== Homo sapiens ABL1 (Tyrosine-protein kinase ABL1) ==

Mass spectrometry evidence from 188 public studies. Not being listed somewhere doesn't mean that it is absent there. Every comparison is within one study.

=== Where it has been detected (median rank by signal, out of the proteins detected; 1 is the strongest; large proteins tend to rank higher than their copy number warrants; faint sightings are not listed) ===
D283 Med cells | rank 1400 of 9600 (1 study)
KBM-7 cells | rank 1800 of 7500 (1 study)
kidney tubular epithelial cells | rank 2700 of 9200 (1 study)
NALM-6 cells | rank 2700 of 8100 (1 study)
MRC-5 cells (Homo sapiens with Simian adenovirus Y25 with Severe acute respiratory syndrome coronavirus 2) | rank 2300 of 5900 (1 study)
blastocyst | rank 2300 of 5800 (1 study)
MRC-5 cells | rank 2300 of 5900 (1 study)
MEL202 R625G-DEG cells | rank 2700 of 7900 (1 study)
TIG-3 cells | rank 2700 of 6700 (1 study)
K562 cells | rank 2600 of 6100 (21 studies, middle half 1400 to 3100)
MEG-01 cells | rank 2900 of 7300 (2 studies)
ALL-SIL cells | rank 2100 of 3300 (1 study)
ARPE-19 cells | rank 3300 of 8300 (1 study)
cortical organoids | rank 2800 of 6100 (1 study)
induced neurons | rank 3200 of 7800 (2 studies, 2500 to 4000)
cancer cell lines | rank 3100 of 7300 (1 study)
RKO cells | rank 3100 of 7100 (4 studies, 2100 to 3200)
CD34+ hematopoietic stem/progenitor cells | rank 3100 of 7000 (1 study)
RC-K8 cells | rank 3300 of 7800 (1 study)
retinal pigment epithelium | rank 3200 of 7100 (1 study)
K029A cells | rank 3000 of 6300 (1 study)
A-498 cells | rank 3300 of 7400 (1 study)
midbrain organoids | rank 3000 of 6300 (1 study)
HaCaT cells | rank 3400 of 7500 (2 studies, 2700 to 4100)
colorectal tumor | rank 4000 of 10000 (1 study)
22Rv1 cells | rank 3400 of 7300 (1 study)
iPSC-derived cortical neurons | rank 3000 of 5500 (2 studies, 2300 to 3700)
mesenchymal stem cells | rank 3400 of 7200 (2 studies, 2900 to 3900)
induced pluripotent stem cells | rank 3600 of 8000 (7 studies, 3000 to 6400)
IMR-90 cells | rank 3700 of 8500 (1 study)
GP2d cells | rank 3200 of 6200 (1 study)
H460 cells | rank 3300 of 6500 (1 study)
Merkel cell carcinoma xenograft tumor (Homo sapiens with Mus musculus) | rank 4300 of 11000 (1 study)
U-87 MG cells | rank 3600 of 7400 (1 study)
OVCAR-8 cells | rank 3300 of 6000 (1 study)
tumor | rank 3400 of 6200 (1 study)
osteoblasts | rank 3600 of 7100 (1 study)
JJN-3 cells | rank 4000 of 8400 (1 study)
1321N1 cells | rank 4600 of 11000 (1 study)
bone marrow mesenchymal stem cells | rank 3700 of 7100 (1 study)
iPSC-derived neural cells | rank 4000 of 8300 (1 study)
KM12 cells | rank 2900 of 4300 (1 study)
GAMG cells | rank 3800 of 7400 (1 study)
iPSC-derived astrocytes (Homo sapiens with JC polyomavirus) | rank 3900 of 7600 (1 study)
iPSC-derived retinal pigment epithelium | rank 3900 of 7600 (1 study)
HL-60 cells | rank 3400 of 5600 (2 studies, 2700 to 4100)
HFFF-TERT fibroblasts (Homo sapiens with human cytomegalovirus) | rank 3900 of 7300 (1 study)
OCI-Ly1 cells | rank 4100 of 7900 (1 study)
endothelial colony forming cells | rank 4300 of 8300 (1 study)
NCI-H929 cells | rank 4300 of 8500 (1 study)
A549 cells | rank 4300 of 8200 (3 studies, 4100 to 6300)
BT-20 cells | rank 4200 of 8100 (1 study)
HEK293 cells | rank 4400 of 8400 (8 studies, middle half 3800 to 4800)
MCF-7 cells | rank 4300 of 8000 (4 studies, 3500 to 4800)
LM3 cells | rank 3500 of 5300 (1 study)
embryoid bodies | rank 4100 of 7200 (1 study)
brain microvascular endothelial cells | rank 3900 of 6500 (2 studies, 2700 to 5100)
MIA PaCa-2 cells | rank 3900 of 6500 (2 studies, 3800 to 4100)
lentoid bodies | rank 4500 of 8700 (1 study)
SK-MEL-2 cells | rank 4000 of 6600 (1 study)
pancreatic neuroendocrine neoplasm | rank 4100 of 7000 (1 study)
mammary xenograft tumor (Homo sapiens with Mus musculus) | rank 4400 of 8100 (1 study)
embryonic stem cells | rank 4600 of 9000 (3 studies, 3300 to 4700)
PNT1A cells | rank 3600 of 5300 (1 study)
osteosarcoma cells | rank 4200 of 7100 (1 study)
iPSC-derived astrocytes | rank 4100 of 6900 (2 studies, 3800 to 4500)
foreskin fibroblasts | rank 4200 of 7200 (1 study)
SK-MEL-28 cells | rank 5200 of 11000 (1 study)
LM2 cells | rank 4300 of 7100 (1 study)
T-ALL cells | rank 4400 of 7500 (1 study)
iPSC-derived neuronal cells | rank 4400 of 7600 (1 study)
LNCaP AI cells | rank 4200 of 6700 (1 study)
MDA-MB-231 cells | rank 4700 of 8500 (4 studies, 4000 to 5700)
HaCaT cells (Homo sapiens with Human alphaherpesvirus 1) | rank 4100 of 6600 (1 study)
THP-1 macrophages | rank 4300 of 7100 (1 study)
skin fibroblasts | rank 4100 of 6500 (2 studies, 2800 to 5400)
MD55A3 cells | rank 4500 of 7700 (1 study)
fibroblasts | rank 4400 of 7300 (1 study)
fibroblasts (Homo sapiens with Murine respirovirus) | rank 4400 of 7300 (1 study)
KM12L4a cells | rank 3900 of 5600 (1 study)
Jurkat cells | rank 4500 of 7500 (3 studies, 2500 to 4700)
prefrontal cortex | rank 4800 of 8500 (1 study)
HFFF-TERT fibroblasts (Homo sapiens with Human betaherpesvirus 5) | rank 4600 of 7800 (1 study)
giant cell tumor of bone cells | rank 4400 of 7000 (1 study)
PC-3 cells | rank 4800 of 8300 (2 studies, 3700 to 5900)
HT-29 cells | rank 4300 of 6800 (1 study)
hESC-derived organoids | rank 4400 of 7200 (1 study)
MAST109 cells | rank 4900 of 8700 (1 study)
SaOS-2 cells | rank 4400 of 7000 (1 study)
mesangial cells | rank 4400 of 6800 (1 study)
A375 cells | rank 4800 of 7900 (2 studies, 4500 to 5100)
cerebral organoids | rank 4700 of 7500 (3 studies, 4600 to 5100)
SH-SY5Y cells | rank 5200 of 9400 (3 studies, 5200 to 5900)
Ewing sarcoma cells | rank 4600 of 7300 (1 study)
SNU-C5 cells (Homo sapiens with Escherichia coli) | rank 5200 of 9100 (1 study)
NB1 cells | rank 5000 of 8300 (2 studies, 3600 to 6300)
OECM-1 cells | rank 4400 of 6700 (1 study)
Ishikawa cells | rank 4500 of 6800 (1 study)
VCaP cells | rank 4600 of 7100 (1 study)
SNU-C5 cells | rank 4900 of 8000 (1 study)
Mast97 cells | rank 5100 of 8700 (1 study)
BT-474 cells | rank 4900 of 8000 (2 studies, 4000 to 5700)
THP-1 macrophages (Homo sapiens with Vaccinia virus) | rank 4600 of 7200 (1 study)
cultured breast cell line | rank 4600 of 6900 (1 study)
Huh7 cells | rank 5600 of 10000 (2 studies, 4900 to 6200)
LNCaP cells | rank 5200 of 8800 (1 study)
iPSC-derived cardiomyocytes | rank 5800 of 11000 (1 study)
kidney tubulointerstitium | rank 4600 of 6800 (1 study)
hTERT RPE-1 cells | rank 4700 of 7100 (1 study)
cervical squamous cell carcinoma cells | rank 4400 of 6300 (1 study)
HCT116 cells | rank 5300 of 9000 (3 studies, 4900 to 5400)
KCNR cells | rank 5200 of 8700 (1 study)
ovarian tumor | rank 5300 of 8900 (1 study)
HepG2 cells | rank 5300 of 8700 (2 studies, 4300 to 6300)
THP-1 cells | rank 4800 of 7100 (1 study)
renal proximal tubular epithelial cells (Homo sapiens with BK polyomavirus) | rank 5000 of 7500 (1 study)
MV4-11 cells | rank 4900 of 7400 (1 study)
LS180 cells | rank 6000 of 11000 (1 study)
HEK293T cells | rank 5200 of 8000 (6 studies, 450 to 6400)
renal proximal tubular epithelial cells | rank 5000 of 7500 (1 study)
BT-549 cells | rank 4900 of 7000 (1 study)
HT-1080 cells | rank 5500 of 8900 (1 study)
SK-N-BE(2) cells | rank 5200 of 7600 (1 study)
NCI-H660 cells | rank 5800 of 9500 (1 study)
urothelial cells (Homo sapiens with BK polyomavirus) | rank 5200 of 7500 (1 study)
valve interstitial cells | rank 5200 of 7600 (1 study)
MDA-MB-468 cells | rank 6200 of 11000 (1 study)
U2OS cells | rank 5600 of 8700 (1 study)
urothelial cells | rank 5200 of 7500 (1 study)
Flp-In T-REx 293 cells | rank 5500 of 8300 (1 study)
SEM cells | rank 5600 of 8100 (1 study)
head and neck squamous cell carcinoma tumor | rank 6000 of 9200 (1 study)
trophectoderm-like cells | rank 5800 of 8600 (1 study)
DLD-1 cells | rank 6200 of 9300 (2 studies, 5700 to 6700)
prostate cancer cells | rank 6500 of 9600 (1 study)

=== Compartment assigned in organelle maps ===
nucleus | U2OS cells, Flp-In 293 cells, CFBE41o- cells
cytosol, including cytoskeleton | MCF7 cells, U251 cells

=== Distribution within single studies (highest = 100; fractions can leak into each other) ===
COG-LL-332h cells 100, ALL-SIL cells 34, TMD5 cells 33, TALL-104 cells 32, down to P12-ICHIKAWA cells 9
K562 cells 100, MCF7 cells 23, BLM cells 21, SK-MEL-147 cells 21, down to A431 cells 10
K562 cells 100, NOMO-1 cells 10, MOLM-16 cells 10

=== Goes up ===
14 days of differentiation (PBS) vs undifferentiated [human neural stem cells differentiated in culture for 14 days vs human neural stem cells in culture]: 1.9× (n=3)
doxycycline-induced EWSR1-ERG knockdown vs untreated [human EW-3 Ewing sarcoma cells with doxycycline-inducible EWSR1-ERG shRNA]: 1.6× (n=3)
FLAG-UPF3A overexpression vs wild type [human HEK293 cells]: quantified only in UPF3A overexpression (n=4)
day 4 vs day 0 of neuronal differentiation [H9 human embryonic stem cells differentiating into induced neurons by NGN2 induction]: 1.3× (n=2)
day 6 vs day 0 of neuronal differentiation [H9 human embryonic stem cells differentiating into induced neurons by NGN2 induction]: 1.3× (n=2)
day 12 vs day 0 of neuronal differentiation [H9 human embryonic stem cells differentiating into induced neurons by NGN2 induction]: 1.5× (n=2)
passage 0 vs day 17 of differentiation [human induced pluripotent stem cells differentiated into keratinocytes in culture]: 1.6× (n=5)
differentiated vs undifferentiated, wild type [human SH-SY5Y neuroblastoma cells]: 2× (n=3)
MZ1-resistant vs parental [human SUM159 breast cancer cells]: 1.8× (n=4)

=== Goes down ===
tubercidin vs DMSO, SARS-CoV-2 infected [human A549-ACE2 cells]: quantified only in SARS-CoV-2 DMSO (n=4)
BCR-ABL1-targeting crRNA vs non-targeting crRNA [human HEK293T cells expressing BCR-ABL1 p190-eGFP and PspCas13b]: 5.2× (n=5)
MG132 vs DMSO in cysteine-free medium [human HEK293T cells]: 1.5× (n=4)
day 17 of differentiation vs day 0 [human induced pluripotent stem cells differentiated into keratinocytes in culture]: 1.6× (n=5)
day 7 of differentiation vs day 0 iPSCs [human Ff-I01 iPSCs differentiated into hepatocyte-like cells in 2D culture]: 1.4× (n=3)
day 17 of differentiation vs day 0 iPSCs [human Ff-I01 iPSCs differentiated into hepatocyte-like cells in 2D culture]: 2.4× (n=2)
day 21 of differentiation vs day 0 iPSCs [human Ff-I01 iPSCs differentiated into hepatocyte-like cells in 2D culture]: 2.1× (n=3)
CDS2 knockout vs control sgRNA [human K562 leukemia cells]: 1.6× (n=4)
ATP6V1E1 knockdown vs non-targeting control [lysosomes isolated by Lyso-IP from human K562 CRISPRi cells (total lysosomal extract)]: 2.6× (n=3)
imatinib-resistant ImR vs parental K562, both drug-free [human K562 chronic myeloid leukemia cells and their imatinib-resistant derivative ImR]: 1.3× (n=4)
LNCaP prostate cancer cells vs benign RWPE-1 cells, both in MEM [human LNCaP prostate cancer cells vs human RWPE-1 benign prostate epithelial cells]: 1.9× (n=3)
M1 polarization (LPS + IFN-gamma) vs M2 polarization (IL-4 + IL-13) [in vitro polarized macrophages derived from blood monocytes of healthy donors]: quantified only in M2 macrophages (n=3)
500 nM brequinar (7 days) vs DMSO [human PaTu-8902 pancreatic cancer cells]: 1.5× (n=3)
5 uM brequinar (7 days) vs DMSO [human PaTu-8902 pancreatic cancer cells]: 1.5× (n=3)
PC3 prostate cancer cells vs benign RWPE-1 cells, both in MEM [human PC3 prostate cancer cells vs human RWPE-1 benign prostate epithelial cells]: 2× (n=3)

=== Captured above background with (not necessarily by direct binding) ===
probe XO44 (2 µM, 1 h) vs DMSO [probe-labelled proteins enriched by NeutrAvidin pull-down from human Jurkat cells]: 4.6× (n=3)
AS25 monobody pull-down vs HA4 Y87A control monobody pull-down [streptavidin pull-downs with biotinylated monobodies from human K562 cell lysate]: 120× (n=3)
D-DAM21 pull-down vs L-DAM21 pull-down [streptavidin pull-downs with biotinylated monobodies from human K562 cell lysate]: 3.2× (n=3)

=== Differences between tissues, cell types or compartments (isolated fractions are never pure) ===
30,000 g pellet vs 10,000 g pellet [extracellular vesicles from conditioned medium of human Jurkat cells]: 1.7× higher (n=3)
RKO cells vs iPSCs [Homo sapiens]: 1.4× higher (n=3)

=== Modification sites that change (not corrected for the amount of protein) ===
S265 and/or T267 phosphorylation (P00519): 2 µM rosiglitazone vs solvent control [differentiated human SGBS adipocytes at day 12]: 2.8× higher (n=4)
S265 and/or T267 phosphorylation (P00519): differentiated adipocytes (solvent) vs preadipocytes [differentiated human SGBS adipocytes at day 12 vs human SGBS preadipocytes]: quantified only in solvent (n=4)
S569 phosphorylation (P00519): 10% serum (10 min) vs untreated [human HaCaT cells]: 2.7× lower (n=4)
S569 phosphorylation (P00519): calcium ionophore-derived EVs (30 min) vs PBS [human HMEC-1 microvascular endothelial cells]: 1.7× lower (n=3)
S569 phosphorylation (P00519): activation for 18 h vs unstimulated [human Jurkat T cells]: 1.6× higher (n=3)
S569 phosphorylation (P00519): 10% serum (10 min) vs untreated [human MIA PaCa-2 cells]: 1.5× lower (n=4)
S569 phosphorylation (P00519): M2a (M-CSF, then IL-4 and IL-13) vs M1 (GM-CSF, then LPS and IFN-γ) [primary human monocyte-derived macrophages differentiated in vitro from blood CD14+ monocytes]: 5.2× higher (n=4)
S569 phosphorylation (P00519): cisplatin for 24 h vs untreated, V5-CT45 cells [human OVCAR5 ovarian cancer cells]: quantified only in CT45 untreated (n=4)
S569 phosphorylation (P00519): DYRK1B-SFB overexpression (doxycycline, 36 h) vs DYRK1B control line [human RPE1 epithelial cells]: 3.1× higher (n=2)
S569 phosphorylation (P00519): SCF (8 min) vs untreated [human skin-derived mast cells cultured from skin]: 1.8× lower (n=3)
S569 phosphorylation (P00519): SCF (8 min) vs untreated [human skin-derived mast cells cultured from foreskin tissue]: 1.8× lower (n=3)
S659 phosphorylation (P00519): vvDD-IL2 vaccinia virus infection vs mock [human PANC-1 pancreatic carcinoma cells]: 1.4× lower (n=4)
S683 phosphorylation (P00519): 10% serum (10 min) vs untreated [human cardiac myocytes (HCM) in culture]: 2× lower (n=4)
S683 phosphorylation (P00519): 10% serum (10 min) vs untreated [human DLD-1 cells]: 2× lower (n=4)
S683 phosphorylation (P00519): 10% serum (10 min) vs untreated [human HaCaT cells]: 16× lower (n=4)
S683 phosphorylation (P00519): 10% serum (10 min) vs untreated [human ML-1 cells]: 1.5× lower (n=4)
S683 phosphorylation (P00519): vvDD-IL2 vaccinia virus infection vs mock [human PANC-1 pancreatic carcinoma cells]: 1.8× lower (n=4)
S683 phosphorylation (P00519): ZNF217 knockout vs wild type [human RC-K8 lymphoma cell clones]: 2.8× higher (n=4)
S718 phosphorylation (P00519): 10% serum (10 min) vs untreated [human BT-474 cells]: 2.3× lower (n=4)
S718 phosphorylation (P00519): 10% serum (10 min) vs untreated [human cardiac myocytes (HCM) in culture]: 1.9× lower (n=4)
S718 phosphorylation (P00519): cisplatin for 24 h vs untreated, V5-CT45 cells [human OVCAR5 ovarian cancer cells]: 1.7× lower (n=4)
S718 phosphorylation (P00519): SCF (30 min) vs untreated [human skin-derived mast cells cultured from skin]: 2.1× higher (n=3)
S718 phosphorylation (P00519): SCF (30 min) vs untreated [human skin-derived mast cells cultured from foreskin tissue]: 2.1× higher (n=3)
S720 phosphorylation (P00519): 30 min anti-IgM stimulation vs unstimulated, both with DMSO solvent [human BL-2 Burkitt lymphoma cells]: 2.5× higher (n=2)
S808 phosphorylation (P00519): 14H SGK inhibitor vs DMSO, both with IGF1 [human HEK293 cells]: 1.5× higher (n=3)
S808 phosphorylation (P00519): 10% serum (10 min) vs untreated [human ML-1 cells]: 12× lower (n=4)
S809 phosphorylation (P00519): 30 min anti-IgM stimulation vs unstimulated, both with DMSO solvent [human BL-2 Burkitt lymphoma cells]: 1.4× higher (n=2)
S882 phosphorylation (P00519): 4 days vs 0 min of differentiation [human pluripotent stem cells differentiating into cerebral organoids]: 1.4× lower (n=4)
S882 phosphorylation (P00519): 8 days vs 0 min of differentiation [human pluripotent stem cells differentiating into cerebral organoids]: 1.3× lower (n=4)
S917 phosphorylation (P00519): Salmonella infection (2 h) vs uninfected [human HCT116 cells]: 1.8× higher (n=3)
S977 phosphorylation (P00519): 10% serum (10 min) vs untreated [human BT-474 cells]: 2× higher (n=4)
S977 phosphorylation (P00519): 10% serum (10 min) vs untreated [human cardiac myocytes (HCM) in culture]: 4.3× higher (n=4)
S977 phosphorylation (P00519): 10% serum (10 min) vs untreated [human DLD-1 cells]: 3× higher (n=4)
S977 phosphorylation (P00519): 10% serum (10 min) vs untreated [human ML-1 cells]: 28× higher (n=4)
T692 phosphorylation (P00519): 30 min anti-IgM stimulation vs unstimulated, both with DMSO solvent [human BL-2 Burkitt lymphoma cells]: 1.7× higher (n=2)
T692 phosphorylation (P00519): DYRK1A(WT)-SFB overexpression vs parental [human RPE-1 retinal pigment epithelial cells]: 1.5× higher (n=4)
T692 phosphorylation (P00519): kinase-dead DYRK1A(K188R)-SFB vs wild-type DYRK1A-SFB overexpression [human RPE-1 retinal pigment epithelial cells]: 1.5× lower (n=4)
T814 phosphorylation (P00519): 10% serum (10 min) vs untreated [human cardiac myocytes (HCM) in culture]: 1.8× lower (n=4)
T814 phosphorylation (P00519): 10% serum (10 min) vs untreated [human DLD-1 cells]: 2.1× lower (n=4)
T814 phosphorylation (P00519): 10% serum (10 min) vs untreated [human HaCaT cells]: 7.6× lower (n=4)
T814 phosphorylation (P00519): 10% serum (10 min) vs untreated [human MIA PaCa-2 cells]: 2.5× lower (n=4)
T814 phosphorylation (P00519): 10% serum (10 min) vs untreated [human ML-1 cells]: 1.8× lower (n=4)
T814 phosphorylation (P00519): cisplatin for 24 h vs untreated, V5-CT45 cells [human OVCAR5 ovarian cancer cells]: quantified only in CT45 cisplatin 24h (n=4)
T823 phosphorylation (P00519): 10% serum (10 min) vs untreated [human BT-474 cells]: 28× lower (n=4)
T823 phosphorylation (P00519): 10% serum (10 min) vs untreated [human ML-1 cells]: 4× lower (n=4)
T852 phosphorylation (P00519): 30 min anti-IgM stimulation vs unstimulated, both with DMSO solvent [human BL-2 Burkitt lymphoma cells]: 1.7× higher (n=2)
T852 phosphorylation (P00519): 10% serum (10 min) vs untreated [human BT-474 cells]: 1.9× higher (n=4)
T852 phosphorylation (P00519): 10% serum (10 min) vs untreated [human cardiac myocytes (HCM) in culture]: 3.7× higher (n=4)
T852 phosphorylation (P00519): 10% serum (10 min) vs untreated [human DLD-1 cells]: 1.9× higher (n=4)
T852 phosphorylation (P00519): 10% serum (10 min) vs untreated [human HepG2 cells]: 2.1× higher (n=4)
T852 phosphorylation (P00519): 10% serum (10 min) vs untreated [human ML-1 cells]: 4× higher (n=4)
T852 phosphorylation (P00519): okadaic acid vs untreated [human retinal pigment epithelial cells]: 1.5× higher (n=3)
T852 phosphorylation (P00519): SCF (8 min) vs untreated [human skin-derived mast cells cultured from skin]: quantified only in SCF 8 min (n=3)
T852 phosphorylation (P00519): SCF (30 min) vs untreated [human skin-derived mast cells cultured from skin]: quantified only in SCF 30 min (n=3)
T852 phosphorylation (P00519): SCF (8 min) vs untreated [human skin-derived mast cells cultured from foreskin tissue]: quantified only in SCF 8 min (n=3)
T852 phosphorylation (P00519): SCF (30 min) vs untreated [human skin-derived mast cells cultured from foreskin tissue]: quantified only in SCF 30 min (n=3)
Y115 phosphorylation (P00519): imatinib vs untreated in K562 [human K562 chronic myeloid leukemia cells and their imatinib-resistant derivative ImR]: 5.8× lower (n=4)
Y185 phosphorylation (P00519): imatinib-resistant ImR vs parental K562, both drug-free [human K562 chronic myeloid leukemia cells and their imatinib-resistant derivative ImR]: 2.2× lower (n=4)
Y257 phosphorylation (P00519): imatinib vs untreated in K562 [human K562 chronic myeloid leukemia cells and their imatinib-resistant derivative ImR]: 1.7× higher (n=4)
Y257 phosphotyrosine (P00519): ETC-159 (56 h) vs vehicle [orthotopic xenograft tumours of human HPAF-II pancreatic cancer cells in NSG mice]: 3.1× higher (n=5)
Y264 phosphorylation (P00519): imatinib vs untreated in K562 [human K562 chronic myeloid leukemia cells and their imatinib-resistant derivative ImR]: 12× lower (n=4)
Y264 phosphotyrosine (P00519): ETC-159 (56 h) vs vehicle [orthotopic xenograft tumours of human HPAF-II pancreatic cancer cells in NSG mice]: 1.8× lower (n=5)
Y393 tyrosine phosphorylation (P00519): CSK inhibitor (120 min) vs DMSO [human DOHH2 B-cell lymphoma cells]: 2.1× lower (n=3)
Y393 phosphorylation (P00519): imatinib vs untreated in K562 [human K562 chronic myeloid leukemia cells and their imatinib-resistant derivative ImR]: 3.9× lower (n=4)
Y393 tyrosine phosphorylation (P00519): 3-IB-PP1 (15 min) vs DMSO [human TMD8 B-cell lymphoma cells expressing analog-sensitive CSK-T266G]: 2.3× lower (n=2)
Y393 tyrosine phosphorylation (P00519): 3-IB-PP1 (120 min) vs DMSO [human TMD8 B-cell lymphoma cells expressing analog-sensitive CSK-T266G]: 2.5× lower (n=2)
Y393 tyrosine phosphorylation (P00519): CSK inhibitor (120 min) vs DMSO [human TMD8 B-cell lymphoma cells]: 4.2× lower (n=3)